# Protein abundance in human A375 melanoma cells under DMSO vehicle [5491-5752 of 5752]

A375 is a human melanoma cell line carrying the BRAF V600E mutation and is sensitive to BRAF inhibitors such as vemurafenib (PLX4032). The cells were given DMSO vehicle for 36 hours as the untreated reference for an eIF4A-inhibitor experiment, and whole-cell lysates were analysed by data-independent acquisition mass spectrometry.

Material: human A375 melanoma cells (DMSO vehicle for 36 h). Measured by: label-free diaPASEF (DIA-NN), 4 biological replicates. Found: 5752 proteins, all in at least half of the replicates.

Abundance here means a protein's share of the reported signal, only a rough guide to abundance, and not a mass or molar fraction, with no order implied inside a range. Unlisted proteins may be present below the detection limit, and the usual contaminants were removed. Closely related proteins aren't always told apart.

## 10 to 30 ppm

| gene name | accession | protein |
| --- | --- | --- |
| ABCD4 | O14678 | Lysosomal cobalamin transporter ABCD4 |
| ACAD11 | Q709F0 | Acyl-CoA dehydrogenase family member 11 |
| AMOTL2 | Q9Y2J4 | Angiomotin-like protein 2 |
| ANAPC16 | Q96DE5 | Anaphase-promoting complex subunit 16 |
| APC | P25054 | Adenomatous polyposis coli protein |
| APOBEC3G | Q9HC16 | DNA dC->dU-editing enzyme APOBEC-3G |
| ARHGEF10 | O15013 | Rho guanine nucleotide exchange factor 10 |
| BAP1 | Q92560 | Ubiquitin carboxyl-terminal hydrolase BAP1 |
| CNTRL | Q7Z7A1 | Centriolin |
| DLG3 | Q92796 | Disks large homolog 3 |
| DPAGT1 | Q9H3H5 | UDP-N-acetylglucosamine--dolichyl-phosphate N-acetylglucosaminephosphotransferase |
| H1-3 | P16402 | Histone H1.3 |
| HDAC4 | P56524 | Histone deacetylase 4 |
| HMOX1 | P09601 | Heme oxygenase 1 |
| HPS5 | Q9UPZ3 | BLOC-2 complex member HPS5 |
| ICAM5 | Q9UMF0 | Intercellular adhesion molecule 5 |
| LARP1B | Q659C4 | La-related protein 1B |
| LPGAT1 | Q92604 | Acyl-CoA:lysophosphatidylglycerol acyltransferase 1 |
| MAN1A2 | O60476 | Mannosyl-oligosaccharide 1,2-alpha-mannosidase IB |
| NECTIN3 | Q9NQS3 | Nectin-3 |
| NME4 | O00746 | Nucleoside diphosphate kinase, mitochondrial |
| OMA1 | Q96E52 | Metalloendopeptidase OMA1, mitochondrial |
| PDSS1 | Q5T2R2 | All trans-polyprenyl-diphosphate synthase PDSS1 |
| PKP4 | Q99569 | Plakophilin-4 |
| PLA2G15 | Q8NCC3 | Lysosomal phospholipase A and acyltransferase |
| PPTC7 | Q8NI37 | Protein phosphatase PTC7 homolog |
| RILPL2 | Q969X0 | RILP-like protein 2 |
| SASH1 | O94885 | SAM and SH3 domain-containing protein 1 |
| SEPHS2 | Q99611 | Selenide, water dikinase 2 |
| SPECC1 | Q5M775 | Cytospin-B |
| TIFA | Q96CG3 | TRAF-interacting protein with FHA domain-containing protein A |
| TLE5 | Q08117 | TLE family member 5 |
| TUSC1 | Q2TAM9 | Tumor suppressor candidate gene 1 protein |
| UBE3B | Q7Z3V4 | Ubiquitin-protein ligase E3B |
| WDR35 | Q9P2L0 | WD repeat-containing protein 35 |
| WDR45 | Q9Y484 | WD repeat domain phosphoinositide-interacting protein 4 |
| WHR1 | P49842 | Winged helix repair factor 1 |
| ZC2HC1A | Q96GY0 | Zinc finger C2HC domain-containing protein 1A |
| ZNF532 | Q9HCE3 | Zinc finger protein 532 |

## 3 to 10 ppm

| gene | protein id | protein name |
| --- | --- | --- |
| AASDH | Q4L235 | Beta-alanine-activating enzyme |
| ABAT | P80404 | 4-aminobutyrate aminotransferase, mitochondrial |
| ABCB8 | Q9NUT2 | Mitochondrial potassium channel ATP-binding subunit |
| ABCG2 | Q9UNQ0 | Broad substrate specificity ATP-binding cassette transporter ABCG2 |
| ACTR8 | Q9H981 | Actin-related protein 8 |
| ADD2 | P35612 | Beta-adducin |
| ALDH4A1 | P30038 | Delta-1-pyrroline-5-carboxylate dehydrogenase, mitochondrial |
| ALKBH4 | Q9NXW9 | Alpha-ketoglutarate-dependent dioxygenase alkB homolog 4 |
| AMMECR1 | Q9Y4X0 | Nuclear protein AMMECR1 |
| AMOT | Q4VCS5 | Angiomotin |
| ANKIB1 | Q9P2G1 | Ankyrin repeat and IBR domain-containing protein 1 |
| ANKRD16 | Q6P6B7 | Ankyrin repeat domain-containing protein 16 |
| AP5S1 | Q9NUS5 | AP-5 complex subunit sigma-1 |
| APOBEC3F | Q8IUX4 | DNA dC->dU-editing enzyme APOBEC-3F |
| ARHGDIB | P52566 | Rho GDP-dissociation inhibitor 2 |
| ARL5B/ARL5A | Q96KC2 | ADP-ribosylation factor-like protein 5B |
| ARMC5 | Q96C12 | Armadillo repeat-containing protein 5 |
| ASH1L | Q9NR48 | Histone-lysine N-methyltransferase ASH1L |
| ASPM | Q8IZT6 | Abnormal spindle-like microcephaly-associated protein |
| ATP11A | P98196 | Phospholipid-transporting ATPase IH |
| ATP6V0A2 | Q9Y487 | V-type proton ATPase 116 kDa subunit a 2 |
| ATP9A | O75110 | Probable phospholipid-transporting ATPase IIA |
| ATRN | O75882 | Attractin |
| ATXN7 | O15265 | Ataxin-7 |
| AUH | Q13825 | Methylglutaconyl-CoA hydratase, mitochondrial |
| BBS9 | Q3SYG4 | Protein PTHB1 |
| BCAS3 | Q9H6U6 | BCAS3 microtubule associated cell migration factor |
| BRWD1 | Q9NSI6 | Bromodomain and WD repeat-containing protein 1 |
| C1orf198 | Q9H425 | Uncharacterized protein C1orf198 |
| C9orf72 | Q96LT7 | Guanine nucleotide exchange factor C9orf72 |
| CALCOCO1 | Q9P1Z2 | Calcium-binding and coiled-coil domain-containing protein 1 |
| CCPG1 | Q9ULG6 | Cell cycle progression protein 1 |
| CEMIP | Q8WUJ3 | Cell migration-inducing and hyaluronan-binding protein |
| CEP76 | Q8TAP6 | Centrosomal protein of 76 kDa |
| CLMP | Q9H6B4 | CXADR-like membrane protein |
| CLN3 | Q13286 | Battenin |
| CNEP1R1 | Q8N9A8 | Nuclear envelope phosphatase-regulatory subunit 1 |
| CNNM3 | Q8NE01 | Metal transporter CNNM3 |
| CORO2B | Q9UQ03 | Coronin-2B |
| CTIF | O43310 | CBP80/20-dependent translation initiation factor |
| DAB2IP | Q5VWQ8 | Disabled homolog 2-interacting protein |
| DCP1B | Q8IZD4 | mRNA-decapping enzyme 1B |
| DIS3L | Q8TF46 | DIS3-like exonuclease 1 |
| DIXDC1 | Q155Q3 | Dixin |
| DMAC2L | Q99766 | ATP synthase subunit s, mitochondrial |
| DMXL2 | Q8TDJ6 | DmX-like protein 2 |
| DNAAF2 | Q9NVR5 | Protein kintoun |
| DPP8 | Q6V1X1 | Dipeptidyl peptidase 8 |
| E2F3 | O00716 | Transcription factor E2F3 |
| EAPP | Q56P03 | E2F-associated phosphoprotein |
| EMILIN1 | Q9Y6C2 | EMILIN-1 |
| EMSY | Q7Z589 | BRCA2-interacting transcriptional repressor EMSY |
| ENPP4 | Q9Y6X5 | Bis(5'-adenosyl)-triphosphatase ENPP4 |
| EPC2 | Q52LR7 | Enhancer of polycomb homolog 2 |
| ERBB3 | P21860 | Receptor tyrosine-protein kinase erbB-3 |
| ETV3 | P41162 | ETS translocation variant 3 |
| ETV6 | P41212 | Transcription factor ETV6 |
| EXT2 | Q93063 | Exostosin-2 |
| F8A1 | P23610 | 40-kDa huntingtin-associated protein |
| FAM210A | Q96ND0 | Protein FAM210A |
| FAM83D | Q9H4H8 | Protein FAM83D |
| FAM8A1 | Q9UBU6 | Protein FAM8A1 |
| FANCL | Q9NW38 | E3 ubiquitin-protein ligase FANCL |
| FAS | P25445 | Tumor necrosis factor receptor superfamily member 6 |
| FASTKD1 | Q53R41 | FAST kinase domain-containing protein 1, mitochondrial |
| FAT1 | Q14517 | Protocadherin Fat 1 |
| FER | P16591 | Tyrosine-protein kinase Fer |
| FN1 | P02751 | Fibronectin |
| FRMD3 | A2A2Y4 | FERM domain-containing protein 3 |
| FRMD5 | Q7Z6J6 | FERM domain-containing protein 5 |
| FRMD8 | Q9BZ67 | FERM domain-containing protein 8 |
| FUT11 | Q495W5 | GDP-fucose protein O-fucosyltransferase 4 |
| FZD6 | O60353 | Frizzled-6 |
| GCA | P28676 | Grancalcin |
| GLB1L2 | Q8IW92 | Beta-galactosidase-1-like protein 2 |
| GMIP | Q9P107 | GEM-interacting protein |
| GRB10 | Q13322 | Growth factor receptor-bound protein 10 |
| GRN | P28799 | Progranulin |
| GSE1 | Q14687 | Genetic suppressor element 1 |
| GSPT2 | Q8IYD1 | Eukaryotic peptide chain release factor GTP-binding subunit ERF3B |
| GTPBP8 | Q8N3Z3 | GTP-binding protein 8 |
| GTSE1 | Q9NYZ3 | G2 and S phase-expressed protein 1 |
| GXYLT1 | Q4G148 | Glucoside xylosyltransferase 1 |
| HAUS3 | Q68CZ6 | HAUS augmin-like complex subunit 3 |
| HAUS4 | Q9H6D7 | HAUS augmin-like complex subunit 4 |
| HEATR5A | Q86XA9 | HEAT repeat-containing protein 5A |
| HELZ2 | Q9BYK8 | 3'-5' exoribonuclease HELZ2 |
| HJURP | Q8NCD3 | Holliday junction recognition protein |
| HKDC1 | Q2TB90 | Hexokinase HKDC1 |
| HYI | F6UJY9 | Hydroxypyruvate isomerase (putative) |
| ICE2 | Q659A1 | Little elongation complex subunit 2 |
| IFT122 | Q9HBG6 | Intraflagellar transport protein 122 homolog |
| INSR | P06213 | Insulin receptor |
| IQCB1 | Q15051 | IQ calmodulin-binding motif-containing protein 1 |
| IREB2 | P48200 | Iron-responsive element-binding protein 2 |
| ITGA9 | Q13797 | Integrin alpha-9 |
| ITPKC | Q96DU7 | Inositol-trisphosphate 3-kinase C |
| ITPRIPL2 | Q3MIP1 | Inositol 1,4,5-trisphosphate receptor-interacting protein-like 2 |
| JAK1 | P23458 | Tyrosine-protein kinase JAK1 |
| JAM3 | Q9BX67 | Junctional adhesion molecule C |
| KANK1 | Q14678 | KN motif and ankyrin repeat domain-containing protein 1 |
| KCNAB2 | Q13303 | Voltage-gated potassium channel subunit beta-2 |
| KMT2B | Q9UMN6 | Histone-lysine N-methyltransferase 2B |
| LAD1 | O00515 | Ladinin-1 |
| LAMTOR5 | O43504 | Ragulator complex protein LAMTOR5 |
| LIMD1 | Q9UGP4 | LIM domain-containing protein 1 |
| LIN54 | Q6MZP7 | Protein lin-54 homolog |
| LMTK2 | Q8IWU2 | Serine/threonine-protein kinase LMTK2 |
| LRCH2 | Q5VUJ6 | Leucine-rich repeat and calponin homology domain-containing protein 2 |
| LRCH3 | Q96II8 | DISP complex protein LRCH3 |
| LRCH4 | O75427 | Leucine-rich repeat and calponin homology domain-containing protein 4 |
| LRIF1 | Q5T3J3 | Ligand-dependent nuclear receptor-interacting factor 1 |
| LRRC1 | Q9BTT6 | Leucine-rich repeat-containing protein 1 |
| LRRC8E | Q6NSJ5 | Volume-regulated anion channel subunit LRRC8E |
| MAFG | O15525 | Transcription factor MafG |
| MAN2C1 | Q9NTJ4 | Alpha-mannosidase 2C1 |
| MAP3K1 | Q13233 | Mitogen-activated protein kinase kinase kinase 1 |
| MBD4 | O95243 | Methyl-CpG-binding domain protein 4 |
| MCL1 | Q07820 | Induced myeloid leukemia cell differentiation protein Mcl-1 |
| MELK | Q14680 | Maternal embryonic leucine zipper kinase |
| MEX3A | A1L020 | RNA-binding protein MEX3A |
| MIEF1 | Q9NQG6 | Mitochondrial dynamics protein MIEF1 |
| MIER3 | Q7Z3K6 | Mesoderm induction early response protein 3 |
| MIGA1 | Q8NAN2 | Mitoguardin 1 |
| MINDY2 | Q8NBR6 | Ubiquitin carboxyl-terminal hydrolase MINDY-2 |
| MINK1 | Q8N4C8 | Misshapen-like kinase 1 |
| MLLT6 | P55198 | Protein AF-17 |
| MPP1 | Q00013 | 55 kDa erythrocyte membrane protein |
| MTERF4 | Q7Z6M4 | Transcription termination factor 4, mitochondrial |
| MTF2 | Q9Y483 | Metal-response element-binding transcription factor 2 |
| MTMR12 | Q9C0I1 | Myotubularin-related protein 12 |
| MTO1 | Q9Y2Z2 | 5-taurinomethyluridine-[tRNA] synthase subunit MTO1, mitochondrial |
| MX2 | P20592 | Interferon-induced GTP-binding protein Mx2 |
| MYO1D | O94832 | Unconventional myosin-Id |
| NEK9 | Q8TD19 | Serine/threonine-protein kinase Nek9 |
| NKAPD1 | Q6ZUT1 | Uncharacterized protein NKAPD1 |
| NPHP3 | Q7Z494 | Nephrocystin-3 |
| NRIP1 | P48552 | Nuclear receptor-interacting protein 1 |
| NRM | Q8IXM6 | Nurim |
| NRP1 | O14786 | Neuropilin-1 |
| OFD1 | O75665 | Centriole and centriolar satellite protein OFD1 |
| OSBPL6 | Q9BZF3 | Oxysterol-binding protein-related protein 6 |
| PABIR1 | Q96E09 | PPP2R1A-PPP2R2A-interacting phosphatase regulator 1 |
| PEX26 | Q7Z412 | Peroxisome assembly protein 26 |
| PGPEP1 | Q9NXJ5 | Pyroglutamyl-peptidase 1 |
| PHF19 | Q5T6S3 | PHD finger protein 19 |
| PHLDA2 | Q53GA4 | Pleckstrin homology-like domain family A member 2 |
| PKMYT1 | Q99640 | Membrane-associated tyrosine- and threonine-specific cdc2-inhibitory kinase |
| PLAT | P00750 | Tissue-type plasminogen activator |
| PLD2 | O14939 | Phospholipase D2 |
| PLEKHH3 | Q7Z736 | Pleckstrin homology domain-containing family H member 3 |
| PLXND1 | Q9Y4D7 | Plexin-D1 |
| PPP1R15B | Q5SWA1 | Protein phosphatase 1 regulatory subunit 15B |
| PRAME | P78395 | Melanoma antigen preferentially expressed in tumors |
| PRDM2 | Q13029 | PR domain zinc finger protein 2 |
| PRXL2B | Q8TBF2 | Prostamide/prostaglandin F synthase |
| PTEN | P60484 | Phosphatidylinositol 3,4,5-trisphosphate 3-phosphatase and dual-specificity protein phosphatase PTEN |
| PTPN13 | Q12923 | Tyrosine-protein phosphatase non-receptor type 13 |
| RAB43 | Q86YS6 | Ras-related protein Rab-43 |
| RASA2 | Q15283 | Ras GTPase-activating protein 2 |
| RBPMS | Q93062 | RNA-binding protein with multiple splicing |
| RELB | Q01201 | Transcription factor RelB |
| RGP1 | Q92546 | RAB6A-GEF complex partner protein 2 |
| RTKN | Q9BST9 | Rhotekin |
| SAGE1 | Q9NXZ1 | Sarcoma antigen 1 |
| SASS6 | Q6UVJ0 | Spindle assembly abnormal protein 6 homolog |
| SDF2 | Q99470 | Stromal cell-derived factor 2 |
| SELENOM | Q8WWX9 | Selenoprotein M |
| SELENON | Q9NZV5 | Selenoprotein N |
| SEMA3B | Q13214 | Semaphorin-3B |
| SETDB1 | Q15047 | Histone-lysine N-methyltransferase SETDB1 |
| SFRP1 | Q8N474 | Secreted frizzled-related protein 1 |
| SH2D4A | Q9H788 | SH2 domain-containing protein 4A |
| SHARPIN | Q9H0F6 | Sharpin |
| SIK2 | Q9H0K1 | Serine/threonine-protein kinase SIK2 |
| SLC12A7 | Q9Y666 | Solute carrier family 12 member 7 |
| SLC35B1 | P78383 | Solute carrier family 35 member B1 |
| SLFN11 | Q7Z7L1 | Schlafen family member 11 |
| SMTN | A0A087WVP4 | Smoothelin |
| SMUG1 | Q53HV7 | Single-strand selective monofunctional uracil DNA glycosylase |
| SNX11 | Q9Y5W9 | Sorting nexin-11 |
| SNX15 | Q9NRS6 | Sorting nexin-15 |
| SNX19 | Q92543 | Sorting nexin-19 |
| SORBS2 | O94875 | Sorbin and SH3 domain-containing protein 2 |
| ST7 | Q9NRC1 | Suppressor of tumorigenicity 7 protein |
| STX17 | P56962 | Syntaxin-17 |
| SVIP | Q8NHG7 | Small VCP/p97-interacting protein |
| TAOK2 | Q9UL54 | Serine/threonine-protein kinase TAO2 |
| TBC1D1 | Q86TI0 | TBC1 domain family member 1 |
| TBC1D20 | Q96BZ9 | TBC1 domain family member 20 |
| TDRKH | Q9Y2W6 | Tudor and KH domain-containing protein |
| TERF1 | P54274 | Telomeric repeat-binding factor 1 |
| TGFBRAP1 | Q8WUH2 | Transforming growth factor-beta receptor-associated protein 1 |
| TMEM131 | Q92545 | Transmembrane protein 131 |
| TMEM168 | Q9H0V1 | Transmembrane protein 168 |
| TMEM186 | Q96B77 | Transmembrane protein 186 |
| TMEM68 | Q96MH6 | DGAT1/2-independent enzyme synthesizing storage lipids |
| TNS2 | Q63HR2 | Tensin-2 |
| TOPBP1 | Q92547 | DNA topoisomerase 2-binding protein 1 |
| TRAPPC9 | Q96Q05 | Trafficking protein particle complex subunit 9 |
| TSC1 | Q92574 | Hamartin |
| TTC33 | Q6PID6 | Tetratricopeptide repeat protein 33 |
| TUBGCP5 | Q96RT8 | Gamma-tubulin complex component 5 |
| TXNDC15 | Q96J42 | Thioredoxin domain-containing protein 15 |
| UBR3 | Q6ZT12 | E3 ubiquitin-protein ligase UBR3 |
| UEVLD | Q8IX04 | Ubiquitin-conjugating enzyme E2 variant 3 |
| USP32 | Q8NFA0 | Ubiquitin carboxyl-terminal hydrolase 32 |
| VARS2 | Q5ST30 | Valine--tRNA ligase, mitochondrial |
| VPS54 | Q9P1Q0 | Vacuolar protein sorting-associated protein 54 |
| WDR20 | Q8TBZ3 | WD repeat-containing protein 20 |
| WDR7 | Q9Y4E6 | WD repeat-containing protein 7 |
| ZBTB38 | Q8NAP3 | Zinc finger and BTB domain-containing protein 38 |
| ZDHHC17 | Q8IUH5 | Palmitoyltransferase ZDHHC17 |
| ZNF277 | Q9NRM2 | Zinc finger protein 277 |
| ZNF654 | Q8IZM8 | Zinc finger protein 654 |

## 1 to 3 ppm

| gene name | protein id | protein |
| --- | --- | --- |
| CDC20 | Q12834 | Cell division cycle protein 20 homolog |
| DNAJC25 | Q9H1X3 | DnaJ homolog subfamily C member 25 |
| FOS | P01100 | Protein c-Fos |
| KLF5 | Q13887 | Krueppel-like factor 5 |
| MAP4K3 | Q8IVH8 | Mitogen-activated protein kinase kinase kinase kinase 3 |
| MRTFA | Q969V6 | Myocardin-related transcription factor A |
| NR4A1 | P22736 | Nuclear receptor subfamily 4immunitygroup A member 1 |

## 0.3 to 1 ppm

| gene name | accession | protein |
| --- | --- | --- |
| SFR1 | Q86XK3 | Swi5-dependent recombination DNA repair protein 1 homolog |